LDBPK_290110 – Uncharacterized protein in Leishmania donovani

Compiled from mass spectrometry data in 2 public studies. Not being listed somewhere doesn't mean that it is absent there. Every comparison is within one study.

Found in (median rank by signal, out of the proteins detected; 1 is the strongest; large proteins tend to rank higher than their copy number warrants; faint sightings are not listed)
axenic amastigotes  #530 of 2500 (1 study)
cultured cells  #1900 of 5600 (1 study)

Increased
48 h putrescine starvation vs putrescine-supplemented 0 h — Leishmania donovani ornithine decarboxylase deletion (del-odc) promastigotes — 1.3x (n=3)
48 h spermidine starvation vs spermidine-supplemented 0 h — Leishmania donovani spermidine synthase deletion (del-spdsyn) promastigotes — 1.4x (n=3)